== samm50b – Sorting and assembly machinery component 50 homolog B, Danio rerio ==

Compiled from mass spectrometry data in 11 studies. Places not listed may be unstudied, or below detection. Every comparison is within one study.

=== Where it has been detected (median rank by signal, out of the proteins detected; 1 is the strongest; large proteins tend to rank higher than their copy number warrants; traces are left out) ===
  retina — rank 180 of 1300 (1 study)
  brain — rank 190 of 800 (1 study)
  heart atrium — rank 460 of 830 (1 study)
  larval trunk — rank 1400 of 5700 (1 study)
  heart — rank 760 of 1200 (1 study)
  liver — rank 1600 of 5200 (1 study)
  sperm — rank 3000 of 4700 (1 study)
  embryo — rank 3800 of 7700 (1 study)
  PAC2 cells — rank 4400 of 6400 (1 study)

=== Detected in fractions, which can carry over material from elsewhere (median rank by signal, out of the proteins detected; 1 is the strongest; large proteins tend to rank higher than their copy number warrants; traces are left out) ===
  skeletal muscle, mitochondria — rank 160 of 1100 (1 study)

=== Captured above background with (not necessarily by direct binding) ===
  ventricles of adult zebrafish hearts; fully decellularized vs native whole ventricles: quantified only in fully decellularized (n=3)
  ventricles of adult zebrafish hearts; half-decellularized vs native whole ventricles: quantified only in half decellularized (n=3)